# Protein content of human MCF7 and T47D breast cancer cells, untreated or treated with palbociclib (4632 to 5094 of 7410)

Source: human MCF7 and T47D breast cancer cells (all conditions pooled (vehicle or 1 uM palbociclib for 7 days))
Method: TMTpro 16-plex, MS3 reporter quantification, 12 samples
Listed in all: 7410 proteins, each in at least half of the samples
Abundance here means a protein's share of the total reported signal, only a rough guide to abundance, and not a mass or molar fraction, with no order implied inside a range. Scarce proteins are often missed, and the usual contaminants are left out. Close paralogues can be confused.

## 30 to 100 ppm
ADPGK [Q9BRR6]
AK6 [Q9Y3D8]
AKAP10 [O43572]
ALKBH5 [Q6P6C2]
AMDHD2 [Q9Y303]
ANO10 [Q9NW15]
AP1S1 [P61966]
APAF1 [O14727]
AREG [P15514]
ARFRP1 [Q13795]
ARID4A [P29374]
ARL6IP5 [O75915]
ATG2A [Q2TAZ0]
ATP2B3 [Q16720]
ATP7B [P35670]
ATXN1 [P54253]
B3GALT6 [Q96L58]
BABAM2 [Q9NXR7]
BAD [Q92934]
BAG2 [O95816]
BANP [Q8N9N5]
BCL2L12 [Q9HB09]
BCR [P11274]
BLTP2 [Q14667]
BRWD1 [Q9NSI6]
BUD23 [O43709]
C18orf21 [Q32NC0]
C19orf47 [Q8N9M1]
CAB39L [Q9H9S4]
CADPS2 [Q86UW7]
CCDC149 [Q6ZUS6]
CCDC174 [Q6PII3]
CCNDBP1 [O95273]
CCZ1B [P86790]
CENPH [Q9H3R5]
CEP78 [Q5JTW2]
CGGBP1 [Q9UFW8]
CHUK [O15111]
CKS2 [P33552]
CNPY4 [Q8N129]
COMMD10 [Q9Y6G5]
COQ3 [Q9NZJ6]
COQ6 [Q9Y2Z9]
COX19 [Q49B96]
COX20 [Q5RI15]
CSAD [Q9Y600]
CTDSPL2 [Q05D32]
CYBA [P13498]
DCUN1D4 [Q92564]
DOHH [Q9BU89]
DTWD1 [Q8N5C7]
ECD [O95905]
EIF2AK4 [Q9P2K8]
EP300 [Q09472]
EPB41L4B [Q9H329]
EPHB3 [P54753]
EXOC6B [Q9Y2D4]
EXOSC9 [Q06265]
F8A1 [P23610]
FAM111B [Q6SJ93]
FAM133B [Q5BKY9]
FN1 [P02751]
FSAF1 [Q8NDD1]
GAB1 [Q13480]
GALNT6 [Q8NCL4]
GALT [P07902]
GEMIN2 [O14893]
GEMIN6 [Q8WXD5]
GLCCI1 [Q86VQ1]
GMIP [Q9P107]
GTF2A1 [P52655]
GTF2A2 [P52657]
GTPBP1 [O00178]
HAUS7 [Q99871]
HDDC3 [Q8N4P3]
HECW2 [Q9P2P5]
IBA57 [Q5T440]
IMP3 [Q9NV31]
INCENP [Q9NQS7]
INTS13 [Q9NVM9]
INTS14 [Q96SY0]
INTS7 [Q9NVH2]
ITFG1 [Q8TB96]
JPH1 [Q9HDC5]
JUND [P17535]
KCT2 [Q8NC54]
KDM3A [Q9Y4C1]
KDSR [Q06136]
LDLRAP1 [Q5SW96]
LENG8 [Q96PV6]
LETMD1 [Q6P1Q0]
LPCAT2 [Q7L5N7]
LYRM7 [Q5U5X0]
LZTS2 [Q9BRK4]
MACO1 [Q8N5G2]
MAP1LC3B [Q9GZQ8]
MAP2K4 [P45985]
MBTPS1 [Q14703]
MCRIP1 [C9JLW8]
MED29 [Q9NX70]
MED7 [O43513]
MEX3D [Q86XN8]
MFSD10 [Q14728]
Mgu [P10746]
MMAA [Q8IVH4]
MMADHC [Q9H3L0]
MRPL17 [Q9NRX2]
MRPS11 [P82912]
MRS2 [Q9HD23]
MTERF4 [Q7Z6M4]
MTRR [Q9UBK8]
NADSYN1 [Q6IA69]
NCOA2 [Q15596]
NDST1 [P52848]
NDUFAF1 [Q9Y375]
NEU1 [Q99519]
NFATC3 [Q12968]
NFX1 [Q12986]
NGLY1 [Q96IV0]
NME3 [Q13232]
NPC1 [O15118]
NSD1 [Q96L73]
NSUN4 [Q96CB9]
NUF2 [Q9BZD4]
OASL [Q15646]
OSBPL10 [Q9BXB5]
P4HTM [Q9NXG6]
PARS2 [Q7L3T8]
PCBD1 [P61457]
PDLIM2 [Q96JY6]
PICK1 [Q9NRD5]
PIP5K1A [Q99755]
PISD [Q9UG56]
PITHD1 [Q9GZP4]
PMM1 [Q92871]
PNPLA6 [Q8IY17]
PPDPF [Q9H3Y8]
PPIP5K2 [O43314]
PRKD2 [Q9BZL6]
PSMB10 [P40306]
PTDSS1 [P48651]
PTPMT1 [Q8WUK0]
PTPN2 [P17706]
PTTG1IP [P53801]
PXMP4 [Q9Y6I8]
Q6ZSR9, Uncharacterized protein FLJ45252
RAB15 [P59190]
RAB23 [Q9ULC3]
RABGAP1L [B7ZAP0]
RBIS [Q8N0T1]
RBM5 [P52756]
RIOX2 [Q8IUF8]
RNF181 [Q9P0P0]
RPL37 [P61927]
RPP25L [Q8N5L8]
RRAGA [Q7L523]
RRN3 [Q9NYV6]
RRP7A [Q9Y3A4]
RSRC2 [Q7L4I2]
RUSC1 [Q9BVN2]
RXRB [P28702]
S100A8 [P05109]
SAAL1 [Q96ER3]
SAPCD2 [Q86UD0]
SAR1B [Q9Y6B6]
SECISBP2 [Q96T21]
SLC16A1 [P53985]
SLC30A7 [Q8NEW0]
SLC37A4 [O43826]
SMPDL3A [Q92484]
SPC25 [Q9HBM1]
SPPL2A [Q8TCT8]
SRC [P12931]
STX6 [O43752]
STX8 [Q9UNK0]
TAX1BP1 [Q86VP1]
TBC1D2B [Q9UPU7]
TCIRG1 [Q13488]
TDRD3 [Q9H7E2]
TMEM259 [Q4ZIN3]
TMEM65 [Q6PI78]
TMSB10 [P63313]
TPP1 [O14773]
TRAPPC2L [Q9UL33]
TRAPPC5 [Q8IUR0]
TRIM59 [Q8IWR1]
TTC39B [Q5VTQ0]
TTC9 [Q92623]
UBA52 [P62987]
UBE2R2 [Q712K3]
UCKL1 [Q9NWZ5]
UHRF2 [Q96PU4]
ULBP2 [Q9BZM5]
USP43 [Q70EL4]
USP6NL [Q92738]
VPS41 [P49754]
WNK2 [Q9Y3S1]
YJU2 [Q9BW85]
YTHDC2 [Q9H6S0]
ZBTB7B [O15156]
ZKSCAN1 [P17029]
ZNF385A [Q96PM9]
ZNF428 [Q96B54]
ZWINT [O95229]

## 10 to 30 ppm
ABCC5 [O15440]
ACP2 [P11117]
ACTR1B [P42025]
ACTR8 [Q9H981]
AHCYL2 [Q96HN2]
ALG11 [Q2TAA5]
ALG13 [Q9NP73]
ALKBH1 [Q13686]
AMOTL2 [Q9Y2J4]
ANXA8L1 [Q5VT79]
AP4M1 [O00189]
APC [P25054]
ARID4B [Q4LE39]
ARMC9 [Q7Z3E5]
ARV1 [Q9H2C2]
ASCC1 [Q8N9N2]
ATG9A [Q7Z3C6]
ATP13A3 [Q9H7F0]
ATP5MF [P56134]
ATR [Q13535]
B4GALT3 [O60512]
B4GAT1 [O43505]
BAG4 [O95429]
BAK1 [Q16611]
BOLA1 [Q9Y3E2]
C1orf226 [A1L170]
C1orf52 [Q8N6N3]
C5orf22 [Q49AR2]
CAMKK2 [Q96RR4]
CBX4 [O00257]
CCDC117 [Q8IWD4]
CCDC97 [Q96F63]
CCNA2 [P20248]
CD36 [P16671]
CDC123 [O75794]
CDKAL1 [Q5VV42]
CDR2L [Q86X02]
CEACAM5 [P06731]
CENPE [Q02224]
CHAF1A [Q13111]
CHCHD1 [Q96BP2]
CHMP1B [Q7LBR1]
CHMP5 [Q9NZZ3]
CKS1B [P61024]
CLEC16A [Q2KHT3]
CMIP [Q8IY22]
CMTM6 [Q9NX76]
COMMD1 [Q8N668]
COMMD8 [Q9NX08]
COMTD1 [Q86VU5]
COPE [O14579]
CORO2A [Q92828]
CRABP1 [P29762]
CRACDL [Q6NV74]
CRIP1 [P50238]
CRPPA [A4D126]
CTAGE15 [A4D2H0]
CWF19L2 [Q2TBE0]
DAXX [Q9UER7]
DCLK1 [O15075]
DCP2 [Q8IU60]
DDX11 [Q96FC9]
DDX59 [Q5T1V6]
DENND1A [Q8TEH3]
DHRS13 [Q6UX07]
DHRS7B [Q6IAN0]
DIPK2A [Q8NDZ4]
DNAJB14 [Q8TBM8]
DNAJC17 [Q9NVM6]
DPH5 [Q9H2P9]
DPY19L1 [Q2PZI1]
DUSP12 [Q9UNI6]
EIPR1 [Q53HC9]
ELP6 [Q0PNE2]
ENTPD6 [O75354]
EPHA1 [P21709]
EPN2 [O95208]
EPN3 [Q9H201]
FAM118B [Q9BPY3]
FAM25G [B3EWG6]
FAM76A [Q8TAV0]
FAM98A [Q8NCA5]
FGD3 [Q5JSP0]
FKBP10 [Q96AY3]
FNDC3B [Q53EP0]
FXN [Q16595]
GCAT [O75600]
GCFC2 [P16383]
GHDC [Q8N2G8]
GIT2 [Q14161]
GNPTG [Q9UJJ9]
GON4L [Q3T8J9]
GPATCH2 [Q9NW75]
GPR108 [Q9NPR9]
GPT2 [Q8TD30]
GTF2H3 [Q13889]
HAGHL [Q6PII5]
HDHD2 [Q9H0R4]
HEATR5A [Q86XA9]
HPS3 [Q969F9]
HSBP1 [O75506]
IBTK [Q9P2D0]
IFT22 [Q9H7X7]
IFT80 [Q9P2H3]
IFT88 [Q13099]
ING5 [Q8WYH8]
INPP5B [P32019]
IP6K1 [Q92551]
IQSEC1 [Q6DN90]
JTB [O76095]
KIF20B [Q96Q89]
KLHL11 [Q9NVR0]
LAMTOR3 [Q9UHA4]
LCP1 [P13796]
LDAH [Q9H6V9]
LIG4 [P49917]
LRRC8E [Q6NSJ5]
MAEA [Q7L5Y9]
MAP4K5 [Q9Y4K4]
MAPK13 [O15264]
MAPK9 [P45984]
MAPKAPK3 [Q16644]
MAPRE3 [Q9UPY8]
MARS2 [Q96GW9]
MASTL [Q96GX5]
MED20 [Q9H944]
MED22 [Q15528]
MIER3 [Q7Z3K6]
MRPL10 [Q7Z7H8]
MT-ND1 [P03886]
MTARC1 [Q5VT66]
MTERF3 [Q96E29]
NAA16 [Q6N069]
NFATC2 [Q13469]
NFU1 [Q9UMS0]
NHLRC3 [Q5JS37]
NIPSNAP2 [O75323]
NKAP [Q8N5F7]
NSL1 [Q96IY1]
NSMCE1 [Q8WV22]
NXN [Q6DKJ4]
ORAI1 [Q96D31]
OSTM1 [Q86WC4]
P3H1 [Q32P28]
PADI3 [Q9ULW8]
PAN2 [Q504Q3]
PBLD [P30039]
PDSS2 [Q86YH6]
PDZD8 [Q8NEN9]
PEDS1 [A5PLL7]
PFKFB3 [Q16875]
PHACTR2 [O75167]
PHC2 [Q8IXK0]
PIK3C2B [O00750]
PLEKHA2 [Q9HB19]
POLD4 [Q9HCU8]
POLR2D [O15514]
POLR2E [P19388]
POLR2M [P0CAP2]
POLR3D [P05423]
POMT1 [Q9Y6A1]
POP7 [O75817]
PRR14L [Q5THK1]
PUM2 [Q8TB72]
PVR [P15151]
PWWP2A [Q96N64]
PXK [Q7Z7A4]
R3HDM1 [Q15032]
RAB29 [O14966]
RARA [P10276]
RBM33 [Q96EV2]
RBM45 [Q8IUH3]
RBMS1 [P29558]
RBMXL1 [Q96E39]
REL [Q04864]
RETREG2 [Q8NC44]
RGS19 [P49795]
RNF10 [Q8N5U6]
RNF169 [Q8NCN4]
RNPC3 [Q96LT9]
RPL37A [P61513]
RPS26 [P62854]
RPUSD3 [Q6P087]
RPUSD4 [Q96CM3]
RRP15 [Q9Y3B9]
RSBN1 [Q5VWQ0]
S100A4 [P26447]
SCUBE2 [Q9NQ36]
SDF2 [Q99470]
SEC11C [Q9BY50]
SEC14L1 [Q92503]
SEMA4D [Q92854]
SEPTIN10 [Q9P0V9]
SERPINB9 [P50453]
SH3PXD2B [A1X283]
SHOC2 [Q9UQ13]
SIRT6 [Q8N6T7]
SLC25A29 [Q8N8R3]
SLC26A6 [Q9BXS9]
SLC29A2 [Q14542]
SMC5 [Q8IY18]
SMC6 [Q96SB8]
SMIM12 [Q96EX1]
SMIM26 [A0A096LP01]
SNX14 [Q9Y5W7]
SNX29 [Q8TEQ0]
SOAT1 [P35610]
SP100 [P23497]
SPAG5 [Q96R06]
STK16 [O75716]
SUCO [Q9UBS9]
SUMO1 [P63165]
SVIP [Q8NHG7]
TAB2 [Q9NYJ8]
TBC1D13 [Q9NVG8]
TBCK [Q8TEA7]
TCAF2 [A6NFQ2]
TEFM [Q96QE5]
TEX30 [Q5JUR7]
TIMM23 [O14925]
TIMP1 [P01033]
TJAP1 [Q5JTD0]
TMC4 [Q7Z404]
TMEM11 [P17152]
TMEM120A [Q9BXJ8]
TMEM201 [Q5SNT2]
TMEM33 [P57088]
TMEM87B [Q96K49]
TNFAIP2 [Q03169]
TOMM40L [Q969M1]
TRAF7 [Q6Q0C0]
TRIM37 [O94972]
TSC1 [Q92574]
TTC14 [Q96N46]
TTF1 [Q15361]
TUT1 [Q9H6E5]
TWF2 [Q6IBS0]
UBE3B [Q7Z3V4]
UCK2 [Q9BZX2]
UNC93B1 [Q9H1C4]
UPF3A [Q9H1J1]
USF2 [Q15853]
VAMP4 [O75379]
VEZT [Q9HBM0]
VPS25 [Q9BRG1]
VPS26C [O14972]
VPS37B [Q9H9H4]
WDR4 [P57081]
WWP2 [O00308]
XIAP [P98170]
XRCC4 [Q13426]
YES1 [P07947]
YPEL5 [P62699]
ZFC3H1 [O60293]
ZHX2 [Q9Y6X8]
ZMYND11 [Q15326]
ZNF512 [Q96ME7]
ZNF592 [Q92610]
ZNF724 [A8MTY0]